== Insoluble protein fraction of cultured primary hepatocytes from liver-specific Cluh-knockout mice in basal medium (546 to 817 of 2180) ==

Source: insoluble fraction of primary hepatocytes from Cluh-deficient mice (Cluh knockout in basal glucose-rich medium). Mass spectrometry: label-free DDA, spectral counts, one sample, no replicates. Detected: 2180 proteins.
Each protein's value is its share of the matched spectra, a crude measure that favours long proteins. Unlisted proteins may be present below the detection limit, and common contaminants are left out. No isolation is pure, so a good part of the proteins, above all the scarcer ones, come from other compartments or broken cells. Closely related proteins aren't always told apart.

rank	gene_name	protein	share (%)	annotated_in
546	Hsd17b6	17-beta-hydroxysteroid dehydrogenase type 6	0.044	microsome membrane and early endosome membrane
547	Ppa1	Inorganic pyrophosphatase	0.044	cytoplasm
548	Cyp2d10	Cytochrome P450 2D10	0.044	endoplasmic reticulum and microsome membrane
549	Glod4	Glyoxalase domain-containing protein 4	0.044	mitochondrion
550	Akr1a1	Aldo-keto reductase family 1 member A1	0.044	cytoplasm and cytosol
551	B2m	Beta-2-microglobulin	0.044	secreted
552	Adh5	Alcohol dehydrogenase class-3	0.044	cytoplasm
553	Spcs2	Signal peptidase complex subunit 2	0.044	endoplasmic reticulum
554	Decr2	Peroxisomal 2,4-dienoyl-CoA reductase [(3E)-enoyl-CoA-producing]	0.044	peroxisome
555	Tor1aip1	Torsin-1A-interacting protein 1	0.042	nucleus
556	Rps21	Small ribosomal subunit protein eS21	0.042	cytoplasm and cytosol
557	Tbl2	Transducin beta-like protein 2	0.042	
558	Uroc1	Urocanate hydratase	0.042	
559	Alcam	CD166 antigen	0.042	cell membrane and cell projection
560	Mlec	Malectin	0.042	endoplasmic reticulum
561	Ndufb9	NADH dehydrogenase [ubiquinone] 1 beta subcomplex subunit 9	0.042	mitochondrion
562	Iyd	Iodotyrosine deiodinase 1	0.042	cell membrane and cytoplasmic vesicle membrane
563	Adk	Adenosine kinase	0.042	nucleus and cytoplasm
564	Srpra	Signal recognition particle receptor subunit alpha	0.042	endoplasmic reticulum
565	Ybx1	Y-box-binding protein 1	0.042	cytoplasm and nucleus
566	Acadsb	Short/branched chain specific acyl-CoA dehydrogenase, mitochondrial	0.042	mitochondrion
567	Apol9b	Apolipoprotein L 9b	0.042	
568	Serbp1	SERPINE1 mRNA-binding protein 1	0.042	cytoplasm and nucleus
569	Gsr	Glutathione reductase, mitochondrial	0.042	mitochondrion and cytoplasm
570	Man1a1	Mannosyl-oligosaccharide 1,2-alpha-mannosidase IA	0.042	Golgi
571	Ero1a	ERO1-like protein alpha	0.042	endoplasmic reticulum and Golgi
572	Cyp2j5	Cytochrome P450 2J5	0.042	endoplasmic reticulum and microsome membrane
573	Rps12	Small ribosomal subunit protein eS12	0.042	nucleus and nucleolus
574	Serpina3k	Serine protease inhibitor A3K	0.042	secreted
575	Dap3	Small ribosomal subunit protein mS29	0.042	mitochondrion
576	Cct8	T-complex protein 1 subunit theta	0.042	cytoplasm and cytoskeleton
577	Rmdn1	Regulator of microtubule dynamics protein 1	0.042	cytoplasm and cytoskeleton
578	Taldo1	Transaldolase	0.042	nucleus and cytoplasm
579	Rps10	Small ribosomal subunit protein eS10	0.042	cytoplasm and nucleus
580	Dglucy	D-glutamate cyclase, mitochondrial	0.042	mitochondrion
581	Sptbn1	Spectrin beta chain, non-erythrocytic 1	0.042	cytoplasm and cytoskeleton
582	Ctsa	Lysosomal protective protein	0.042	lysosome
583	Q9R1S5	Sulfotransferase	0.042	
584	Eppk1	Epiplakin	0.042	cytoplasm and cytoskeleton
585	Htatip2	Protein HTATIP2	0.042	cytoplasm
586	Cyp3a11	Cytochrome P450 3A11	0.042	endoplasmic reticulum and microsome membrane
587	Ndufa7	NADH dehydrogenase [ubiquinone] 1 alpha subcomplex subunit 7	0.042	mitochondrion
588	Hmgn5	High mobility group nucleosome-binding domain-containing protein 5	0.042	nucleus
589	Acaa1a	3-ketoacyl-CoA thiolase A, peroxisomal	0.04	peroxisome
590	Endog	Endonuclease G, mitochondrial	0.04	mitochondrion
591	Mvp	Major vault protein	0.04	cytoplasm and nucleus
592	Bckdhb	2-oxoisovalerate dehydrogenase subunit beta, mitochondrial	0.04	mitochondrion
593	Rdh11	Retinol dehydrogenase 11	0.04	endoplasmic reticulum
594	Lactb2	Endoribonuclease LACTB2	0.04	mitochondrion
595	Rpl35a	Large ribosomal subunit protein eL33	0.04	cytoplasm
596	Rpl12	Large ribosomal subunit protein uL11	0.04	cytoplasm
597	Sec14l2	SEC14-like protein 2	0.04	cytoplasm and nucleus
598	Mpst	3-mercaptopyruvate sulfurtransferase	0.04	cytoplasm and mitochondrion
599	Pdha1	Pyruvate dehydrogenase E1 component subunit alpha, somatic form, mitochondrial	0.04	mitochondrion
600	Gusb	Beta-glucuronidase	0.04	lysosome and endoplasmic reticulum
601	Ncln	BOS complex subunit NCLN	0.04	endoplasmic reticulum
602	Psma1	Proteasome subunit alpha type-1	0.04	cytoplasm and nucleus
603	Gdi2	Rab GDP dissociation inhibitor beta	0.04	cytoplasm and membrane
604	Gfm1	Elongation factor G, mitochondrial	0.04	mitochondrion
605	Cisd3	CDGSH iron-sulfur domain-containing protein 3, mitochondrial	0.04	mitochondrion
606	Ssr4	Translocon-associated protein subunit delta	0.04	endoplasmic reticulum
607	Prdx4	Peroxiredoxin-4	0.04	cytoplasm and endoplasmic reticulum
608	Nme2	Nucleoside diphosphate kinase B	0.04	cytoplasm and cell projection
609	Akr1d1	Aldo-keto reductase family 1 member D1	0.04	cytoplasm
610	Hspa4	Heat shock 70 kDa protein 4	0.04	cytoplasm
611	Psmd12	26S proteasome non-ATPase regulatory subunit 12	0.04	
612	Lima1	LIM domain and actin-binding protein 1	0.04	cytoplasm and cell junction
613	Stoml2	Stomatin-like protein 2, mitochondrial	0.04	cell membrane and mitochondrion
614	Alyref	THO complex subunit 4	0.04	nucleus and cytoplasm
615	Ywhag	14-3-3 protein gamma	0.04	cytoplasm and cytosol
616	Atp5mg	ATP synthase F(0) complex subunit g, mitochondrial	0.04	mitochondrion
617	Ces1e	Carboxylesterase 1E	0.04	endoplasmic reticulum and microsome membrane
618	C1qbp	Complement component 1 Q subcomponent-binding protein, mitochondrial	0.04	mitochondrion and nucleus
619	Pnpt1	Polyribonucleotide nucleotidyltransferase 1, mitochondrial	0.038	cytoplasm and mitochondrion
620	Rps20	Small ribosomal subunit protein uS10	0.038	cytoplasm
621	Mrpl1	Large ribosomal subunit protein uL1m	0.038	mitochondrion
622	Cox6a1	Cytochrome c oxidase subunit 6A1, mitochondrial	0.038	mitochondrion
623	Txn2	Thioredoxin, mitochondrial	0.038	mitochondrion
624	Park7	Parkinson disease protein 7 homolog	0.038	cell membrane and cytoplasm
625	Calm1	Calmodulin-1	0.038	cytoplasm and cytoskeleton
626	Cct3	T-complex protein 1 subunit gamma	0.038	cytoplasm
627	Rps17	Small ribosomal subunit protein eS17	0.038	cytoplasm and nucleus
628	Sec31a	Protein transport protein Sec31A	0.038	cytoplasm and cytoplasmic vesicle
629	Ociad1	OCIA domain-containing protein 1	0.038	endosome
630	Yme1l1	ATP-dependent zinc metalloprotease YME1L1	0.038	mitochondrion
631	Ptcd3	Small ribosomal subunit protein mS39	0.038	mitochondrion
632	Acad8	Isobutyryl-CoA dehydrogenase, mitochondrial	0.038	mitochondrion
633	Atp5f1e	ATP synthase F(1) complex subunit epsilon, mitochondrial	0.038	mitochondrion
634	Hnrnpa1	Heterogeneous nuclear ribonucleoprotein A1	0.038	nucleus and cytoplasm
635	Adhfe1	Hydroxyacid-oxoacid transhydrogenase, mitochondrial	0.038	mitochondrion
636	Fech	Ferrochelatase, mitochondrial	0.038	mitochondrion
637	Pa2g4	Proliferation-associated protein 2G4	0.038	cytoplasm and nucleus
638	Pklr	Pyruvate kinase PKLR	0.038	
639	Mrps31	Small ribosomal subunit protein mS31	0.038	mitochondrion
640	Prodh2	Hydroxyproline dehydrogenase	0.038	
641	Naxe	NAD(P)H-hydrate epimerase	0.038	mitochondrion and secreted
642	Rps18	Small ribosomal subunit protein uS13	0.038	cytoplasm
643	Rab7a	Ras-related protein Rab-7a	0.038	cytoplasmic vesicle and phagosome membrane
644	Sacm1l	Phosphatidylinositol-3-phosphatase SAC1	0.038	endoplasmic reticulum and Golgi
645	Enpp1	Ectonucleotide pyrophosphatase/phosphodiesterase family member 1	0.038	cell membrane and basolateral cell membrane
646	Nup210	Nuclear pore membrane glycoprotein 210	0.038	nucleus and nuclear pore complex
647	Iars2	Isoleucine--tRNA ligase, mitochondrial	0.038	mitochondrion
648	Cyp2c37	Cytochrome P450 2C37	0.038	endoplasmic reticulum and microsome membrane
649	Cdc42	Cell division control protein 42 homolog	0.038	cell membrane and midbody
650	Mrps27	Small ribosomal subunit protein mS27	0.038	cytoplasm and mitochondrion
651	Pccb	Propionyl-CoA carboxylase beta chain, mitochondrial	0.038	mitochondrion
652	Clu	Clusterin	0.038	secreted and nucleus
653	Haao	3-hydroxyanthranilate 3,4-dioxygenase	0.036	cytoplasm and cytosol
654	Atl3	Atlastin-3	0.036	endoplasmic reticulum
655	Fahd2a	Oxaloacetate tautomerase Fahd2a, mitochondrial	0.036	mitochondrion
656	Nit1	Deaminated glutathione amidase	0.036	mitochondrion and cytoplasm
657	Fth1	Ferritin heavy chain	0.036	cytoplasm and cytoplasmic vesicle
658	Nono	Non-POU domain-containing octamer-binding protein	0.036	nucleus and nucleolus
659	Cyp2b13	Cytochrome P450	0.036	
660	Lamp2	Lysosome-associated membrane glycoprotein 2	0.036	lysosome and endosome membrane
661	Nudt12	NAD-capped RNA hydrolase NUDT12	0.036	cytoplasm and peroxisome
662	Ssr3	Translocon-associated protein subunit gamma	0.036	endoplasmic reticulum
663	Apmap	Adipocyte plasma membrane-associated protein	0.036	membrane
664	Epb41	Protein 4.1	0.036	nucleus and cytoplasm
665	Lmnb1	Lamin-B1	0.036	nucleus
666	Hebp1	Heme-binding protein 1	0.036	cytoplasm
667	Acaca	Acetyl-CoA carboxylase 1	0.036	cytoplasm and cytosol
668	Mogs	Mannosyl-oligosaccharide glucosidase	0.036	endoplasmic reticulum
669	Prxl2a	Peroxiredoxin-like 2A	0.036	cytoplasm and secreted
670	Esd	S-formylglutathione hydrolase	0.036	cytoplasm and cytoplasmic vesicle
671	Ppif	Peptidyl-prolyl cis-trans isomerase F, mitochondrial	0.036	mitochondrion
672	Ppt1	Palmitoyl-protein thioesterase 1	0.036	lysosome and secreted
673	Ttr	Transthyretin	0.036	secreted
674	Pex14	Peroxisomal membrane protein PEX14	0.036	peroxisome
675	Hnrnpd	Heterogeneous nuclear ribonucleoprotein D0	0.036	nucleus and cytoplasm
676	Eif2s3x	Eukaryotic translation initiation factor 2 subunit 3, X-linked	0.036	cytoplasm and cytosol
677	Rps19	Small ribosomal subunit protein eS19	0.036	cytoplasm and nucleus
678	Cct4	T-complex protein 1 subunit delta	0.036	cytoplasm and melanosome
679	Aco1	Cytoplasmic aconitate hydratase	0.034	cytoplasm and cytosol
680	Psmd1	26S proteasome non-ATPase regulatory subunit 1	0.034	
681	Iigp1	Interferon-inducible GTPase 1	0.034	cytoplasm and nucleus
682	Golga2	Golgin subfamily A member 2	0.034	Golgi and endoplasmic reticulum
683	Tmem214	Transmembrane protein 214	0.034	endoplasmic reticulum
684	Itpr2	Inositol 1,4,5-trisphosphate-gated calcium channel ITPR2	0.034	endoplasmic reticulum and cytoplasmic vesicle
685	Lactb	Serine beta-lactamase-like protein LACTB, mitochondrial	0.034	mitochondrion
686	Ugt1a5	UDP-glucuronosyltransferase	0.034	
687	Ak4	Adenylate kinase 4, mitochondrial	0.034	mitochondrion
688	Atp2b1	Plasma membrane calcium-transporting ATPase 1	0.034	cell membrane and basolateral cell membrane
689	Psme1	Proteasome activator complex subunit 1	0.034	
690	Mecr	Enoyl-[acyl-carrier-protein] reductase, mitochondrial	0.034	mitochondrion
691	H1-0	Histone H1.0	0.034	nucleus and chromosome
692	Pbld1	Phenazine biosynthesis-like domain-containing protein 1	0.034	
693	Ddt	D-dopachrome decarboxylase	0.034	cytoplasm
694	Clpp	ATP-dependent Clp protease proteolytic subunit, mitochondrial	0.034	mitochondrion
695	Pfn1	Profilin-1	0.034	cytoplasm and cytoskeleton
696	Hnrnpc	Heterogeneous nuclear ribonucleoproteins C1/C2	0.034	nucleus
697	Idh3g	Isocitrate dehydrogenase [NAD] subunit gamma 1, mitochondrial	0.034	mitochondrion
698	Rap1a	Ras-related protein Rap-1A	0.034	cell membrane and cell junction
699	Bcl2l13	Bcl-2-like protein 13	0.034	mitochondrion
700	Rpl27a	Large ribosomal subunit protein uL15	0.034	cytoplasm
701	Atp5f1d	ATP synthase F(1) complex subunit delta, mitochondrial	0.034	mitochondrion
702	Hnrnpab	Heterogeneous nuclear ribonucleoprotein A/B	0.034	nucleus and cytoplasm
703	Tmpo	Lamina-associated polypeptide 2, isoforms beta/delta/epsilon/gamma	0.034	nucleus and chromosome
704	Ca2	Carbonic anhydrase 2	0.034	cytoplasm and cell membrane
705	Rps5	Small ribosomal subunit protein uS7	0.034	cytoplasm and nucleus
706	G3bp1	Ras GTPase-activating protein-binding protein 1	0.034	cytoplasm and cytosol
707	Ndrg2	Protein NDRG2	0.034	cytoplasm and perinuclear region
708	Glyctk	Glycerate kinase	0.032	cytoplasm
709	Gsta1	Glutathione S-transferase A1	0.032	
710	Nolc1	Nucleolar and coiled-body phosphoprotein 1	0.032	nucleus and nucleolus
711	Hsd17b8	(3R)-3-hydroxyacyl-CoA dehydrogenase	0.032	mitochondrion
712	Psmc2	26S proteasome regulatory subunit 7	0.032	cytoplasm
713	Slc16a1	Monocarboxylate transporter 1	0.032	cell membrane and basolateral cell membrane
714	Cct6a	T-complex protein 1 subunit zeta	0.032	cytoplasm
715	Rpl11	Large ribosomal subunit protein uL5	0.032	nucleus and nucleolus
716	Lgals9	Galectin-9	0.032	cytoplasm and nucleus
717	Ndufab1	Acyl carrier protein, mitochondrial	0.032	mitochondrion
718	Rps24	Small ribosomal subunit protein eS24	0.032	cytoplasm and nucleus
719	Pals2	Protein PALS2	0.032	membrane
720	Acot12	Acetyl-coenzyme A thioesterase	0.032	cytoplasm and cytosol
721	Sf3a1	Splicing factor 3A subunit 1	0.032	nucleus
722	Acnat2	Acyl-coenzyme A amino acid N-acyltransferase 2	0.032	peroxisome
723	Fdft1	Squalene synthase	0.032	endoplasmic reticulum
724	Rpl13a	Large ribosomal subunit protein uL13	0.032	cytoplasm
725	Rpl15	Large ribosomal subunit protein eL15	0.032	cytoplasm
726	Ndufa13	NADH dehydrogenase [ubiquinone] 1 alpha subcomplex subunit 13	0.032	mitochondrion and nucleus
727	Timm8a1	Mitochondrial import inner membrane translocase subunit Tim8 A	0.032	mitochondrion
728	Cct2	T-complex protein 1 subunit beta	0.032	cytoplasm
729	Acin1	Apoptotic chromatin condensation inducer in the nucleus	0.032	nucleus and nucleoplasm
730	Amdhd1	Probable imidazolonepropionase	0.032	
731	Naxd	ATP-dependent (S)-NAD(P)H-hydrate dehydratase	0.032	mitochondrion
732	Nsf	Vesicle-fusing ATPase	0.032	cytoplasm
733	Nsdhl	Sterol-4-alpha-carboxylate 3-dehydrogenase, decarboxylating	0.032	endoplasmic reticulum and lipid droplet
734	Uba1	Ubiquitin-like modifier-activating enzyme 1	0.032	cytoplasm and mitochondrion
735	Ctsl	Procathepsin L	0.032	lysosome and apical cell membrane
736	Coa7	Cytochrome c oxidase assembly factor 7	0.032	mitochondrion
737	Eif2s2	Eukaryotic translation initiation factor 2 subunit 2	0.032	cytoplasm and cytosol
738	Hgd	Homogentisate 1,2-dioxygenase	0.032	
739	Akr1c14	3-alpha-hydroxysteroid dehydrogenase type 1	0.032	
740	H2-D1	H-2 class I histocompatibility antigen, D-B alpha chain	0.032	membrane
741	Ndufb4	NADH dehydrogenase [ubiquinone] 1 beta subcomplex subunit 4	0.032	mitochondrion
742	Pmpca	Mitochondrial-processing peptidase subunit alpha	0.032	mitochondrion
743	Ahsg	Alpha-2-HS-glycoprotein	0.032	secreted
744	Slco1b2	Solute carrier organic anion transporter family member 1B2	0.032	cell membrane
745	Cox6b1	Cytochrome c oxidase subunit 6B1	0.03	mitochondrion
746	Dbi	Acyl-CoA-binding protein	0.03	endoplasmic reticulum and Golgi
747	Rpl24	Large ribosomal subunit protein eL24	0.03	cytoplasm
748	Rps13	Small ribosomal subunit protein uS15	0.03	cytoplasm and nucleus
749	Stt3a	Dolichyl-diphosphooligosaccharide--protein glycosyltransferase subunit STT3A	0.03	endoplasmic reticulum
750	Asgr1	Asialoglycoprotein receptor 1	0.03	membrane
751	Ugt1a6	UDP-glucuronosyltransferase 1A6	0.03	microsome and endoplasmic reticulum
752	Fgb	Fibrinogen beta chain	0.03	secreted
753	Echdc2	Enoyl-CoA hydratase domain-containing protein 2, mitochondrial	0.03	mitochondrion
754	Gnai3	Guanine nucleotide-binding protein G(i) subunit alpha-3	0.03	cytoplasm and cell membrane
755	Apoa2	Apolipoprotein A-II	0.03	secreted
756	Apoc3	Apolipoprotein C-III	0.03	secreted
757	Rps15	Small ribosomal subunit protein uS19	0.03	cytoplasm
758	Uqcrq	Cytochrome b-c1 complex subunit 8	0.03	mitochondrion
759	Timm10	Mitochondrial import inner membrane translocase subunit Tim10	0.03	mitochondrion
760	Rdh16	Retinol dehydrogenase 16	0.03	endoplasmic reticulum and microsome membrane
761	Nipsnap3b	Protein NipSnap homolog 3B	0.03	cytoplasm and cytosol
762	Abhd14b	Putative protein-lysine deacylase ABHD14B	0.03	cytoplasm and nucleus
763	Pon2	Serum paraoxonase/arylesterase 2	0.03	membrane
764	Rpl18	Large ribosomal subunit protein eL18	0.03	cytoplasm and cytosol
765	Tardbp	TAR DNA-binding protein 43	0.03	nucleus and cytoplasm
766	Mrps23	Small ribosomal subunit protein mS23	0.03	mitochondrion
767	Rtn4	Reticulon-4	0.03	endoplasmic reticulum and cell membrane
768	Slc25a12	Electrogenic aspartate/glutamate antiporter SLC25A12, mitochondrial	0.03	mitochondrion
769	Hsd17b11	Estradiol 17-beta-dehydrogenase 11	0.03	endoplasmic reticulum and lipid droplet
770	Shmt1	Serine hydroxymethyltransferase, cytosolic	0.03	cytoplasm
771	Hmox2	Heme oxygenase 2	0.03	microsome membrane and endoplasmic reticulum
772	Srprb	Signal recognition particle receptor subunit beta	0.03	endoplasmic reticulum
773	Apool	MICOS complex subunit Mic27	0.03	mitochondrion
774	Abca6	ATP-binding cassette sub-family A member 6	0.03	Golgi
775	Pgd	6-phosphogluconate dehydrogenase, decarboxylating	0.03	cytoplasm
776	Cnpy2	Protein canopy homolog 2	0.03	endoplasmic reticulum
777	Dnajb12	DnaJ homolog subfamily B member 12	0.03	endoplasmic reticulum and nucleus
778	Atad1	Outer mitochondrial transmembrane helix translocase	0.03	mitochondrion and peroxisome
779	Ide	Insulin-degrading enzyme	0.03	cytoplasm and cytosol
780	Acp6	Lysophosphatidic acid phosphatase type 6	0.03	mitochondrion
781	Cap1	Adenylyl cyclase-associated protein 1	0.03	cell membrane
782	Cttn	Src substrate cortactin	0.03	cytoplasm and cytoskeleton
783	Cct5	T-complex protein 1 subunit epsilon	0.03	cytoplasm and cytoskeleton
784	Gfer	FAD-linked sulfhydryl oxidase ALR	0.03	mitochondrion
785	Psmd2	26S proteasome non-ATPase regulatory subunit 2	0.03	
786	Lonp2	Lon protease homolog 2, peroxisomal	0.03	peroxisome
787	Napa	Alpha-soluble NSF attachment protein	0.028	cell membrane
788	Egfr	Epidermal growth factor receptor	0.028	cell membrane and endoplasmic reticulum
789	Cpq	Carboxypeptidase Q	0.028	endoplasmic reticulum and Golgi
790	Pdcd6ip	Programmed cell death 6-interacting protein	0.028	cytoplasm and cytosol
791	Tars1	Threonine--tRNA ligase 1, cytoplasmic	0.028	cytoplasm
792	Eif3c	Eukaryotic translation initiation factor 3 subunit C	0.028	cytoplasm
793	Pls3	Plastin-3	0.028	cytoplasm
794	Acot9	Acyl-coenzyme A thioesterase 9, mitochondrial	0.028	mitochondrion
795	Acsl4	Long-chain-fatty-acid--CoA ligase 4	0.028	mitochondrion and peroxisome
796	Ndufaf2	NADH dehydrogenase [ubiquinone] 1 alpha subcomplex assembly factor 2	0.028	mitochondrion
797	Gbe1	1,4-alpha-glucan-branching enzyme	0.028	
798	Q91V76	Ester hydrolase C11orf54 homolog	0.028	nucleus and cytoplasm
799	Cbr4	3-oxoacyl-[acyl-carrier-protein] reductase	0.028	mitochondrion
800	Nat8f2	N-acetyltransferase family 8 member 2	0.028	membrane
801	Zmpste24	CAAX prenyl protease 1 homolog	0.028	endoplasmic reticulum and nucleus
802	Khk	Ketohexokinase	0.028	
803	Rps8	Small ribosomal subunit protein eS8	0.028	cytoplasm and membrane
804	Phyh	Phytanoyl-CoA dioxygenase, peroxisomal	0.028	peroxisome
805	Mrpl39	Large ribosomal subunit protein mL39	0.028	mitochondrion
806	Atp13a1	Endoplasmic reticulum transmembrane helix translocase	0.028	endoplasmic reticulum
807	Eef1g	Elongation factor 1-gamma	0.028	
808	Mrps9	Small ribosomal subunit protein uS9m	0.028	mitochondrion
809	Apoc1	Apolipoprotein C-I	0.028	secreted
810	Mtco2	Cytochrome c oxidase subunit 2	0.028	mitochondrion
811	Nampt	Nicotinamide phosphoribosyltransferase	0.028	nucleus and cytoplasm
812	Preb	Guanine nucleotide-exchange factor SEC12	0.028	endoplasmic reticulum and nucleus
813	Cyp4f14	Leukotriene-B4 omega-hydroxylase 3	0.028	endoplasmic reticulum and microsome membrane
814	Mrrf	Ribosome-recycling factor, mitochondrial	0.028	mitochondrion
815	Akr7a2	Aflatoxin B1 aldehyde reductase member 2	0.028	mitochondrion and Golgi
816	Rsl1d1	Ribosomal L1 domain-containing protein 1	0.028	nucleus and nucleolus
817	Ywhaz	14-3-3 protein zeta/delta	0.028	cytoplasm and melanosome